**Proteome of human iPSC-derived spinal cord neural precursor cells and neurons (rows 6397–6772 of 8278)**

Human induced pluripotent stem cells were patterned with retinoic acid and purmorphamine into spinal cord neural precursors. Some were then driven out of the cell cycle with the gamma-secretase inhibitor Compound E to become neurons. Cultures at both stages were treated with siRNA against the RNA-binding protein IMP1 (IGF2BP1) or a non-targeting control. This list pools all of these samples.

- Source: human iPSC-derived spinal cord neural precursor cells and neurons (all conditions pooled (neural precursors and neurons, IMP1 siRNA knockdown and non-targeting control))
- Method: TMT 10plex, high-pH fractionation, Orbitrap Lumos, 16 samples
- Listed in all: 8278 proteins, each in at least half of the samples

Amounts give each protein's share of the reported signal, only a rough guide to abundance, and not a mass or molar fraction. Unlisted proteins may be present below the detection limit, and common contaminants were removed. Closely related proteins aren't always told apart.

gene_name	protein_id	protein_name	abundance (ppm)	seen_in
KCMF1	Q9P0J7	E3 ubiquitin-protein ligase KCMF1	17	15/16
TRMU	O75648	Mitochondrial tRNA-specific 2-thiouridylase 1	17	16/16
FASTKD1	Q53R41	FAST kinase domain-containing protein 1, mitochondrial	17	14/16
KIRREL1	Q96J84	Kin of IRRE-like protein 1	17	14/16
C1QL4	Q86Z23	Complement C1q-like protein 4	17	8/16
MRPL34	Q9BQ48	Large ribosomal subunit protein bL34m	17	15/16
TOR1B	O14657	Torsin-1B	17	8/16
PHLPP1	O60346	PH domain leucine-rich repeat-containing protein phosphatase 1	17	16/16
VPS13B	Q7Z7G8	Intermembrane lipid transfer protein VPS13B	17	16/16
LPIN2	Q92539	Phosphatidate phosphatase LPIN2	17	8/16
SUFU	Q9UMX1	Suppressor of fused homolog	17	16/16
PIBF1	Q8WXW3	Progesterone-induced-blocking factor 1	17	8/16
RNF185	Q96GF1	E3 ubiquitin-protein ligase RNF185	17	16/16
PTCD1	O75127	Pentatricopeptide repeat-containing protein 1, mitochondrial	17	16/16
SURF2	Q15527	Surfeit locus protein 2	17	15/16
TTN	Q8WZ42	Titin	17	15/16
TNKS	O95271	Poly [ADP-ribose] polymerase tankyrase-1	17	16/16
E2F4	Q16254	Transcription factor E2F4	17	16/16
IFT46	Q9NQC8	Intraflagellar transport protein 46 homolog	17	15/16
UVRAG	Q9P2Y5	UV radiation resistance-associated gene protein	17	16/16
ABRAXAS1	Q6UWZ7	BRCA1-A complex subunit Abraxas 1	17	16/16
FBXO2	Q9UK22	F-box only protein 2	17	16/16
ZFHX2	Q9C0A1	Zinc finger homeobox protein 2	17	8/16
SDC1	P18827	Syndecan-1	17	16/16
RAB36	O95755	Ras-related protein Rab-36	17	16/16
AADAT	Q8N5Z0	Kynurenine/alpha-aminoadipate aminotransferase, mitochondrial	17	15/16
POLR2K	P53803	DNA-directed RNA polymerases I, II, and III subunit RPABC4	17	16/16
FBLIM1	Q8WUP2	Filamin-binding LIM protein 1	17	16/16
ZFP36L1	Q07352	mRNA decay activator protein ZFP36L1	17	8/16
BMP2K	Q9NSY1	BMP-2-inducible protein kinase	17	8/16
MCEE	Q96PE7	Methylmalonyl-CoA epimerase, mitochondrial	17	15/16
DNAL4	O96015	Dynein axonemal light chain 4	17	15/16
LAMTOR4	Q0VGL1	Ragulator complex protein LAMTOR4	17	8/16
CARD19	Q96LW7	Caspase recruitment domain-containing protein 19	17	14/16
ENC1	O14682	Ectoderm-neural cortex protein 1	17	16/16
CWF19L2	Q2TBE0	CWF19-like protein 2	17	15/16
TMEM222	Q9H0R3	Transmembrane protein 222	17	16/16
ZNF536	O15090	Zinc finger protein 536	17	14/16
THBS3	P49746	Thrombospondin-3	17	16/16
ST18	O60284	Suppression of tumorigenicity 18 protein	17	8/16
THADA	Q6YHU6	tRNA (32-2'-O)-methyltransferase regulator THADA	17	14/16
RECQL5	O94762	ATP-dependent DNA helicase Q5	17	15/16
ZSCAN21	Q9Y5A6	Zinc finger and SCAN domain-containing protein 21	17	8/16
ALG14	Q96F25	UDP-N-acetylglucosamine transferase subunit ALG14	17	16/16
RIPOR2	Q9Y4F9	Rho family-interacting cell polarization regulator 2	17	16/16
USP25	Q9UHP3	Ubiquitin carboxyl-terminal hydrolase 25	17	16/16
PTP4A1	Q93096	Protein tyrosine phosphatase type IVA 1	17	16/16
AK6	Q9Y3D8	Adenylate kinase isoenzyme 6	17	16/16
DOHH	Q9BU89	Deoxyhypusine hydroxylase	17	16/16
OGFOD3	Q6PK18	2-oxoglutarate and iron-dependent oxygenase domain-containing protein 3	17	16/16
SLAIN1	Q8ND83	SLAIN motif-containing protein 1	17	15/16
TSPAN13	O95857	Tetraspanin-13	17	16/16
NFYA	P23511	Nuclear transcription factor Y subunit alpha	17	16/16
SELENOT	P62341	Thioredoxin reductase-like selenoprotein T	17	15/16
STXBP5	Q5T5C0	Syntaxin-binding protein 5	17	16/16
NLRP2	Q9NX02	NACHT, LRR and PYD domains-containing protein 2	17	8/16
MRGBP	Q9NV56	MRG/MORF4L-binding protein	17	16/16
NME4	O00746	Nucleoside diphosphate kinase, mitochondrial	17	16/16
TFDP1	Q14186	Transcription factor Dp-1	17	16/16
CCDC92	Q53HC0	Coiled-coil domain-containing protein 92	17	16/16
BCORL1	Q5H9F3	BCL-6 corepressor-like protein 1	17	16/16
FAM110B	Q8TC76	Protein FAM110B	17	15/16
RAB33B	Q9H082	Ras-related protein Rab-33B	17	15/16
PPT2	Q9UMR5	Lysosomal thioesterase PPT2	17	16/16
BCL7B	Q9BQE9	B-cell CLL/lymphoma 7 protein family member B	17	14/16
SETD1B	Q9UPS6	Histone-lysine N-methyltransferase SETD1B	17	15/16
ZNRD2	O60232	Protein ZNRD2	16	15/16
BET1	O15155	BET1 homolog	16	16/16
NUSAP1	Q9BXS6	Nucleolar and spindle-associated protein 1	16	8/16
ZMYND10	O75800	Zinc finger MYND domain-containing protein 10	16	8/16
MVB12A	Q96EY5	Multivesicular body subunit 12A	16	16/16
NHS	Q6T4R5	Actin remodeling regulator NHS	16	8/16
GRIA1	P42261	Glutamate receptor 1	16	15/16
SPPL2A	Q8TCT8	Signal peptide peptidase-like 2A	16	16/16
SNX11	Q9Y5W9	Sorting nexin-11	16	16/16
PAN3	Q58A45	PAN2-PAN3 deadenylation complex subunit PAN3	16	16/16
DENND1A	Q8TEH3	DENN domain-containing protein 1A	16	16/16
MRPS14	O60783	Small ribosomal subunit protein uS14m	16	16/16
SYT7	O43581	Synaptotagmin-7	16	15/16
ZNF189	O75820	Zinc finger protein 189	16	16/16
KCTD15	Q96SI1	BTB/POZ domain-containing protein KCTD15	16	14/16
CNTNAP3	Q9BZ76	Contactin-associated protein-like 3	16	8/16
MAP3K2	Q9Y2U5	Mitogen-activated protein kinase kinase kinase 2	16	14/16
SYPL1	Q16563	Synaptophysin-like protein 1	16	16/16
TAF12	Q16514	Transcription initiation factor TFIID subunit 12	16	16/16
LTV1	Q96GA3	Protein LTV1 homolog	16	8/16
DNAAF9	Q5TEA3	Dynein axonemal assembly factor 9	16	16/16
SASH1	O94885	SAM and SH3 domain-containing protein 1	16	16/16
GALM	Q96C23	Galactose mutarotase	16	15/16
LIN37	Q96GY3	Protein lin-37 homolog	16	15/16
LMBR1	Q8WVP7	Limb region 1 protein homolog	16	15/16
PACC1	Q9H813	Proton-activated chloride channel	16	16/16
CNIH2	Q6PI25	Protein cornichon homolog 2	16	16/16
MED11	Q9P086	Mediator of RNA polymerase II transcription subunit 11	16	15/16
NNAT	Q16517	Neuronatin	16	16/16
TENT4B	Q8NDF8	Terminal nucleotidyltransferase 4B	16	14/16
SUV39H2	Q9H5I1	Histone-lysine N-methyltransferase SUV39H2	16	15/16
RAP1GAP2	Q684P5	Rap1 GTPase-activating protein 2	16	16/16
DDX59	Q5T1V6	Probable ATP-dependent RNA helicase DDX59	16	15/16
MGST1	P10620	Microsomal glutathione S-transferase 1	16	16/16
TOMM7	Q9P0U1	Mitochondrial import receptor subunit TOM7 homolog	16	16/16
DENND2B	P78524	DENN domain-containing protein 2B	16	8/16
TTF1	Q15361	Transcription termination factor 1	16	15/16
MAF1	Q9H063	Repressor of RNA polymerase III transcription MAF1 homolog	16	16/16
DNAJC21	Q5F1R6	DnaJ homolog subfamily C member 21	16	16/16
SMPDL3A	Q92484	Cyclic GMP-AMP phosphodiesterase SMPDL3A	16	8/16
RCCD1	A6NED2	RCC1 domain-containing protein 1	16	16/16
RREB1	Q92766	Ras-responsive element-binding protein 1	16	8/16
SP8	Q8IXZ3	Transcription factor Sp8	16	16/16
TCTN1	Q2MV58	Tectonic-1	16	14/16
ERAL1	O75616	GTPase Era, mitochondrial	16	16/16
STXBP6	Q8NFX7	Syntaxin-binding protein 6	16	8/16
GSTT2B	P0CG30	Glutathione S-transferase theta-2B	16	16/16
WRN	Q14191	Bifunctional 3'-5' exonuclease/ATP-dependent helicase WRN	16	14/16
SAMD8	Q96LT4	Sphingomyelin synthase-related protein 1	16	16/16
IGFBPL1	Q8WX77	Insulin-like growth factor-binding protein-like 1	16	16/16
CYB5R4	Q7L1T6	Cytochrome b5 reductase 4	16	16/16
ATP5F1E	P56381	ATP synthase F(1) complex subunit epsilon, mitochondrial	16	8/16
CLEC16A	Q2KHT3	Protein CLEC16A	16	16/16
DDX28	Q9NUL7	Probable ATP-dependent RNA helicase DDX28	16	16/16
C1orf174	Q8IYL3	UPF0688 protein C1orf174	16	15/16
GSTT1	P30711	Glutathione S-transferase theta-1	16	8/16
ABCB8	Q9NUT2	Mitochondrial potassium channel ATP-binding subunit	16	15/16
WWC3	Q9ULE0	Protein WWC3	16	8/16
ATP5MK	Q96IX5	ATP synthase F(0) complex subunit k, mitochondrial	16	16/16
CTNNAL1	Q9UBT7	Alpha-catulin	16	8/16
CIT	O14578	Citron Rho-interacting kinase	16	8/16
DYNC2LI1	Q8TCX1	Cytoplasmic dynein 2 light intermediate chain 1	16	14/16
PEX10	O60683	Peroxisome biogenesis factor 10	16	16/16
MTHFD2L	Q9H903	Bifunctional methylenetetrahydrofolate dehydrogenase/cyclohydrolase 2, mitochondrial	16	14/16
BAP1	Q92560	Ubiquitin carboxyl-terminal hydrolase BAP1	16	15/16
TSPAN18	Q96SJ8	Tetraspanin-18	16	15/16
LZTS3	O60299	Leucine zipper putative tumor suppressor 3	16	16/16
ADAM15	Q13444	Disintegrin and metalloproteinase domain-containing protein 15	16	8/16
KLHL7	Q8IXQ5	Kelch-like protein 7	16	16/16
CLDND1	Q9NY35	Claudin domain-containing protein 1	16	14/16
HDAC8	Q9BY41	Histone deacetylase 8	16	16/16
TAF9	Q16594	Transcription initiation factor TFIID subunit 9	16	15/16
ZSCAN26	Q16670	Zinc finger and SCAN domain-containing protein 26	16	16/16
GON7	Q9BXV9	EKC/KEOPS complex subunit GON7	16	16/16
AKTIP	Q9H8T0	AKT-interacting protein	16	15/16
POLR1D	P0DPB6	DNA-directed RNA polymerases I and III subunit RPAC2	16	15/16
CCDC32	Q9BV29	Coiled-coil domain-containing protein 32	16	16/16
NDUFAF6	Q330K2	NADH dehydrogenase (ubiquinone) complex I, assembly factor 6	16	15/16
ZNF460	Q14592	Zinc finger protein 460	16	16/16
SLC5A6	Q9Y289	Sodium-dependent multivitamin transporter	16	16/16
DENND4B	O75064	DENN domain-containing protein 4B	16	16/16
WASHC2A	Q641Q2	WASH complex subunit 2A	16	16/16
FOXRED2	Q8IWF2	FAD-dependent oxidoreductase domain-containing protein 2	16	8/16
ADISSP	Q9GZN8	Adipose-secreted signaling protein	16	15/16
PTPRM	P28827	Receptor-type tyrosine-protein phosphatase mu	16	16/16
PDRG1	Q9NUG6	p53 and DNA damage-regulated protein 1	16	14/16
POLI	Q9UNA4	DNA polymerase iota	16	16/16
MAP2K3	P46734	Dual specificity mitogen-activated protein kinase kinase 3	16	16/16
MCL1	Q07820	Induced myeloid leukemia cell differentiation protein Mcl-1	16	16/16
LYRM2	Q9NU23	LYR motif-containing protein 2	16	16/16
TAP2	Q03519	Antigen peptide transporter 2	16	8/16
COX19	Q49B96	Cytochrome c oxidase assembly protein COX19	15	16/16
PHKA1	P46020	Phosphorylase b kinase regulatory subunit alpha, skeletal muscle isoform	15	14/16
IQGAP3	Q86VI3	Ras GTPase-activating-like protein IQGAP3	15	15/16
RIOX2	Q8IUF8	Ribosomal oxygenase 2	15	8/16
ELOVL1	Q9BW60	Very long chain fatty acid elongase 1	15	16/16
OXNAD1	Q96HP4	Oxidoreductase NAD-binding domain-containing protein 1	15	16/16
PALM3	A6NDB9	Paralemmin-3	15	15/16
C9orf72	Q96LT7	Guanine nucleotide exchange factor C9orf72	15	16/16
MRPL57	Q9BQC6	Large ribosomal subunit protein mL63	15	14/16
TRIM47	Q96LD4	E3 ubiquitin-protein ligase TRIM47	15	8/16
MKS1	Q9NXB0	Tectonic-like complex member MKS1	15	8/16
XKR4	Q5GH76	XK-related protein 4	15	16/16
YIF1B	Q5BJH7	Protein YIF1B	15	16/16
PLD2	O14939	Phospholipase D2	15	8/16
SV2C	Q496J9	Synaptic vesicle glycoprotein 2C	15	8/16
PTPMT1	Q8WUK0	Phosphatidylglycerophosphatase and protein-tyrosine phosphatase 1	15	8/16
TCF3	P15923	Transcription factor E2-alpha	15	8/16
RPS6KC1	Q96S38	Ribosomal protein S6 kinase delta-1	15	16/16
PEX13	Q92968	Peroxisomal membrane protein PEX13	15	15/16
NKIRAS1	Q9NYS0	NF-kappa-B inhibitor-interacting Ras-like protein 1	15	16/16
RAP1GAP	P47736	Rap1 GTPase-activating protein 1	15	15/16
PPP1R11	O60927	E3 ubiquitin-protein ligase PPP1R11	15	16/16
PCDH8	O95206	Protocadherin-8	15	14/16
KIF22	Q14807	Kinesin-like protein KIF22	15	8/16
DHX34	Q14147	Probable ATP-dependent RNA helicase DHX34	15	16/16
OLFM2	O95897	Noelin-2	15	16/16
AMOTL2	Q9Y2J4	Angiomotin-like protein 2	15	16/16
EBAG9	O00559	Receptor-binding cancer antigen expressed on SiSo cells	15	16/16
SELENOK	Q9Y6D0	Selenoprotein K	15	14/16
CST3	P01034	Cystatin-C	15	8/16
WNT5B	Q9H1J7	Protein Wnt-5b	15	8/16
LRATD2	Q96KN1	Protein LRATD2	15	8/16
FGFR1OP2	Q9NVK5	FGFR1 oncogene partner 2	15	16/16
KANSL1	Q7Z3B3	KAT8 regulatory NSL complex subunit 1	15	16/16
FAM133B	Q5BKY9	Protein FAM133B	15	14/16
TNS3	Q68CZ2	Tensin-3	15	8/16
DGKI	O75912	Diacylglycerol kinase iota	15	16/16
S100A6	P06703	Protein S100-A6	15	8/16
TMEM9B	Q9NQ34	Transmembrane protein 9B	15	15/16
RGS7	P49802	Regulator of G-protein signaling 7	15	16/16
THAP11	Q96EK4	THAP domain-containing protein 11	15	16/16
ZFP90	Q8TF47	Zinc finger protein 90 homolog	15	14/16
PUS3	Q9BZE2	tRNA pseudouridine(38/39) synthase	15	16/16
DEPDC5	O75140	GATOR1 complex protein DEPDC5	15	16/16
SELENOO	Q9BVL4	Protein adenylyltransferase SelO, mitochondrial	15	16/16
TACR1	P25103	Substance-P receptor	15	8/16
C2orf72	A6NCS6	Uncharacterized protein C2orf72	15	8/16
CPNE8	Q86YQ8	Copine-8	15	8/16
SERINC3	Q13530	Serine incorporator 3	15	16/16
AGAP2	Q99490	Arf-GAP with GTPase, ANK repeat and PH domain-containing protein 2	15	8/16
FBXO6	Q9NRD1	F-box only protein 6	15	15/16
ANK1	P16157	Ankyrin-1	15	8/16
GJA1	P17302	Gap junction alpha-1 protein	15	8/16
ZNF384	Q8TF68	Zinc finger protein 384	15	16/16
PARD3B	Q8TEW8	Partitioning defective 3 homolog B	15	8/16
TMEM164	Q5U3C3	Transmembrane protein 164	15	16/16
SESN2	P58004	Sestrin-2	15	16/16
COQ8A	Q8NI60	Atypical kinase COQ8A, mitochondrial	15	16/16
TPGS2	Q68CL5	Tubulin polyglutamylase complex subunit 2	15	14/16
COMMD5	Q9GZQ3	COMM domain-containing protein 5	15	16/16
CIAO2A	Q9H5X1	Cytosolic iron-sulfur assembly component 2A	15	15/16
PLCD3	Q8N3E9	1-phosphatidylinositol 4,5-bisphosphate phosphodiesterase delta-3	15	14/16
MEA1	Q16626	Male-enhanced antigen 1	15	14/16
SLC25A36	Q96CQ1	Solute carrier family 25 member 36	15	16/16
WDR4	P57081	tRNA (guanine-N(7)-)-methyltransferase non-catalytic subunit WDR4	15	16/16
CACNG8	Q8WXS5	Voltage-dependent calcium channel gamma-8 subunit	15	16/16
SNX19	Q92543	Sorting nexin-19	15	15/16
UBE2G2	P60604	Ubiquitin-conjugating enzyme E2 G2	15	15/16
PDLIM2	Q96JY6	PDZ and LIM domain protein 2	15	8/16
FZD1	Q9UP38	Frizzled-1	15	8/16
SNX13	Q9Y5W8	Sorting nexin-13	15	16/16
PNMA8B	Q9ULN7	Paraneoplastic antigen-like protein 8B	15	15/16
PROX1	Q92786	Prospero homeobox protein 1	15	8/16
NOM1	Q5C9Z4	Nucleolar MIF4G domain-containing protein 1	15	15/16
RAB3IP	Q96QF0	Rab-3A-interacting protein	15	14/16
TBC1D4	O60343	TBC1 domain family member 4	15	15/16
CDH8	P55286	Cadherin-8	15	16/16
STX17	P56962	Syntaxin-17	15	8/16
TDP2	O95551	Tyrosyl-DNA phosphodiesterase 2	15	16/16
ANKRD26	Q9UPS8	Ankyrin repeat domain-containing protein 26	15	16/16
TTC33	Q6PID6	Tetratricopeptide repeat protein 33	15	16/16
PRC1	O43663	Protein regulator of cytokinesis 1	15	15/16
CSNK1G1	Q9HCP0	Casein kinase I isoform gamma-1	15	16/16
TSHZ2	Q9NRE2	Teashirt homolog 2	15	16/16
DNAAF2	Q9NVR5	Protein kintoun	15	16/16
CHPF	Q8IZ52	Chondroitin sulfate synthase 2	15	16/16
ARHGEF9	O43307	Rho guanine nucleotide exchange factor 9	14	15/16
KDM8	Q8N371	Bifunctional peptidase and arginyl-hydroxylase JMJD5	14	16/16
EFCC1	Q9HA90	EF-hand and coiled-coil domain-containing protein 1	14	8/16
TSPO	P30536	Translocator protein	14	8/16
URM1	Q9BTM9	Ubiquitin-related modifier 1	14	16/16
CTSC	P53634	Dipeptidyl peptidase 1	14	16/16
NFAT5	O94916	Nuclear factor of activated T-cells 5	14	16/16
SLC16A2	P36021	Monocarboxylate transporter 8	14	8/16
TIMP3	P35625	Metalloproteinase inhibitor 3	14	8/16
FAM174A	Q8TBP5	Membrane protein FAM174A	14	15/16
SIL1	Q9H173	Nucleotide exchange factor SIL1	14	8/16
NOB1	Q9ULX3	RNA-binding protein NOB1	14	16/16
CDK19	Q9BWU1	Cyclin-dependent kinase 19	14	15/16
SENP2	Q9HC62	Sentrin-specific protease 2	14	16/16
TCTN3	Q6NUS6	Tectonic-3	14	16/16
PEX26	Q7Z412	Peroxisome assembly protein 26	14	14/16
RND2	P52198	Rho-related GTP-binding protein RhoN	14	15/16
FBXO42	Q6P3S6	F-box only protein 42	14	16/16
ZNF131	P52739	Zinc finger protein 131	14	16/16
PRKAA2	P54646	5'-AMP-activated protein kinase catalytic subunit alpha-2	14	16/16
RBKS	Q9H477	Ribokinase	14	16/16
KMT5C	Q86Y97	Histone-lysine N-methyltransferase KMT5C	14	15/16
DTD2	Q96FN9	D-aminoacyl-tRNA deacylase 2	14	15/16
GTF3C6	Q969F1	General transcription factor 3C polypeptide 6	14	16/16
TRNAU1AP	Q9NX07	tRNA selenocysteine 1-associated protein 1	14	14/16
DPH2	Q9BQC3	2-(3-amino-3-carboxypropyl)histidine synthase subunit 2	14	16/16
JAK2	O60674	Tyrosine-protein kinase JAK2	14	16/16
GGT1	P19440	Glutathione hydrolase 1 proenzyme	14	8/16
PDZRN3	Q9UPQ7	E3 ubiquitin-protein ligase PDZRN3	14	14/16
MIB2	Q96AX9	E3 ubiquitin-protein ligase MIB2	14	16/16
SYNGR3	O43761	Synaptogyrin-3	14	16/16
UBE2L6	O14933	Ubiquitin/ISG15-conjugating enzyme E2 L6	14	16/16
REV3L	O60673	DNA polymerase zeta catalytic subunit	14	16/16
GALNT11	Q8NCW6	Polypeptide N-acetylgalactosaminyltransferase 11	14	15/16
ODAD4	Q96NG3	Outer dynein arm-docking complex subunit 4	14	8/16
PAPOLG	Q9BWT3	Poly(A) polymerase gamma	14	16/16
CC2D2A	Q9P2K1	Coiled-coil and C2 domain-containing protein 2A	14	8/16
TMEM70	Q9BUB7	Transmembrane protein 70, mitochondrial	14	16/16
HAUS2	Q9NVX0	HAUS augmin-like complex subunit 2	14	15/16
CHST3	Q7LGC8	Carbohydrate sulfotransferase 3	14	8/16
SLC6A11	P48066	Sodium- and chloride-dependent GABA transporter 3	14	8/16
KIF2C	Q99661	Kinesin-like protein KIF2C	14	15/16
ATF6B	Q99941	Cyclic AMP-dependent transcription factor ATF-6 beta	14	15/16
CDK5RAP1	Q96SZ6	Mitochondrial tRNA methylthiotransferase CDK5RAP1	14	15/16
NAV2	Q8IVL1	Neuron navigator 2	14	15/16
KANK1	Q14678	KN motif and ankyrin repeat domain-containing protein 1	14	8/16
MICU3	Q86XE3	Calcium uptake protein 3, mitochondrial	14	16/16
KLHL26	Q53HC5	Kelch-like protein 26	14	15/16
TYRO3	Q06418	Tyrosine-protein kinase receptor TYRO3	14	8/16
PKD2	Q13563	Polycystin-2	14	14/16
YY1AP1	Q9H869	YY1-associated protein 1	14	15/16
RPS6KA2	Q15349	Ribosomal protein S6 kinase alpha-2	14	16/16
TAF9B	Q9HBM6	Transcription initiation factor TFIID subunit 9B	14	8/16
TMEM50A	O95807	Transmembrane protein 50A	14	16/16
COX20	Q5RI15	Cytochrome c oxidase assembly protein COX20, mitochondrial	14	16/16
KLF12	Q9Y4X4	Krueppel-like factor 12	14	16/16
LZTR1	Q8N653	Leucine-zipper-like transcriptional regulator 1	14	16/16
CDKN1C	P49918	Cyclin-dependent kinase inhibitor 1C	14	14/16
CUTC	Q9NTM9	Copper homeostasis protein cutC homolog	14	16/16
NKAPD1	Q6ZUT1	Uncharacterized protein NKAPD1	14	16/16
PHYKPL	Q8IUZ5	5-phosphohydroxy-L-lysine phospho-lyase	14	8/16
FKBP14	Q9NWM8	Peptidyl-prolyl cis-trans isomerase FKBP14	14	8/16
PET100	P0DJ07	Protein PET100 homolog, mitochondrial	14	8/16
OTP	Q5XKR4	Homeobox protein orthopedia	14	8/16
WWP1	Q9H0M0	NEDD4-like E3 ubiquitin-protein ligase WWP1	14	8/16
C8orf33	Q9H7E9	UPF0488 protein C8orf33	14	15/16
C15orf40	Q8WUR7	UPF0235 protein C15orf40	14	15/16
UBE2B	P63146	Ubiquitin-conjugating enzyme E2 B	14	15/16
MED25	Q71SY5	Mediator of RNA polymerase II transcription subunit 25	14	16/16
PCYT1A	P49585	Choline-phosphate cytidylyltransferase A	14	15/16
SH2D3C	Q8N5H7	SH2 domain-containing protein 3C	14	8/16
HECA	Q9UBI9	Headcase protein homolog	14	16/16
ZNF738	Q8NE65	Zinc finger protein 738	14	16/16
ZFAND3	Q9H8U3	AN1-type zinc finger protein 3	14	8/16
EEPD1	Q7L9B9	Endonuclease/exonuclease/phosphatase family domain-containing protein 1	14	8/16
MGMT	P16455	Methylated-DNA--protein-cysteine methyltransferase	14	16/16
THTPA	Q9BU02	Thiamine-triphosphatase	14	16/16
CHTF18	Q8WVB6	Chromosome transmission fidelity protein 18 homolog	14	14/16
ANKRD52	Q8NB46	Serine/threonine-protein phosphatase 6 regulatory ankyrin repeat subunit C	14	16/16
PRR14L	Q5THK1	Protein PRR14L	14	14/16
DSP	P15924	Desmoplakin	14	8/16
SNPH	O15079	Syntaphilin	14	15/16
ULK1	O75385	Serine/threonine-protein kinase ULK1	14	15/16
ZNF771	Q7L3S4	Zinc finger protein 771	14	16/16
GLB1L2	Q8IW92	Beta-galactosidase-1-like protein 2	14	8/16
PPP4R3B	Q5MIZ7	Serine/threonine-protein phosphatase 4 regulatory subunit 3B	14	16/16
GCAT	O75600	2-amino-3-ketobutyrate coenzyme A ligase, mitochondrial	14	15/16
IQCB1	Q15051	IQ calmodulin-binding motif-containing protein 1	14	16/16
TMEM41B	Q5BJD5	Transmembrane protein 41B	14	15/16
SENP8	Q96LD8	Sentrin-specific protease 8	14	16/16
H2AC14	Q99878	Histone H2A type 1-J	14	8/16
RSPH4A	Q5TD94	Radial spoke head protein 4 homolog A	14	8/16
DOP1A	Q5JWR5	Protein DOP1A	14	8/16
TAF11	Q15544	Transcription initiation factor TFIID subunit 11	14	16/16
ERF	P50548	ETS domain-containing transcription factor ERF	14	8/16
AKT1S1	Q96B36	Proline-rich AKT1 substrate 1	14	8/16
FBXO41	Q8TF61	F-box only protein 41	14	8/16
DVL1P1	P54792	Putative segment polarity protein dishevelled homolog DVL1P1	14	16/16
POM121	Q96HA1	Nuclear envelope pore membrane protein POM 121	14	15/16
CCNYL1	Q8N7R7	Cyclin-Y-like protein 1	14	16/16
CGN	Q9P2M7	Cingulin	14	16/16
CCN2	P29279	CCN family member 2	14	8/16
RNF126	Q9BV68	E3 ubiquitin-protein ligase RNF126	14	16/16
SP2	Q02086	Transcription factor Sp2	14	16/16
LTBP3	Q9NS15	Latent-transforming growth factor beta-binding protein 3	14	8/16
PLEKHA1	Q9HB21	Pleckstrin homology domain-containing family A member 1	14	16/16
SNX25	Q9H3E2	Sorting nexin-25	14	16/16
SMIM13	P0DJ93	Small integral membrane protein 13	14	16/16
MTMR10	Q9NXD2	Myotubularin-related protein 10	14	8/16
VEPH1	Q14D04	Ventricular zone-expressed PH domain-containing protein homolog 1	14	8/16
TNIP1	Q15025	TNFAIP3-interacting protein 1	14	15/16
GULP1	Q9UBP9	PTB domain-containing engulfment adapter protein 1	14	15/16
DGKQ	P52824	Diacylglycerol kinase theta	13	15/16
LZTS2	Q9BRK4	Leucine zipper putative tumor suppressor 2	13	16/16
SLC6A8	P48029	Sodium- and chloride-dependent creatine transporter 1	13	15/16
TMEM169	Q96HH4	Transmembrane protein 169	13	16/16
ATG101	Q9BSB4	Autophagy-related protein 101	13	8/16
CKS1B	P61024	Cyclin-dependent kinases regulatory subunit 1	13	14/16
GAD1	Q99259	Glutamate decarboxylase 1	13	16/16
MRPL18	Q9H0U6	Large ribosomal subunit protein uL18m	13	16/16
PGPEP1	Q9NXJ5	Pyroglutamyl-peptidase 1	13	16/16
PRIM2	P49643	DNA primase large subunit	13	16/16
SORBS3	O60504	Vinexin	13	16/16
LTBP4	Q8N2S1	Latent-transforming growth factor beta-binding protein 4	13	15/16
SPHK2	Q9NRA0	Sphingosine kinase 2	13	16/16
GYG2	O15488	Glycogenin-2	13	15/16
LMO3	Q8TAP4	LIM domain only protein 3	13	16/16
CCM2	Q9BSQ5	Cerebral cavernous malformations 2 protein	13	16/16
MPP1	Q00013	55 kDa erythrocyte membrane protein	13	16/16
SCUBE3	Q8IX30	Signal peptide, CUB and EGF-like domain-containing protein 3	13	8/16
METTL15	A6NJ78	12S rRNA N(4)-cytidine methyltransferase METTL15	13	16/16
TAX1BP3	O14907	Tax1-binding protein 3	13	16/16
CSNK1G2	P78368	Casein kinase I isoform gamma-2	13	14/16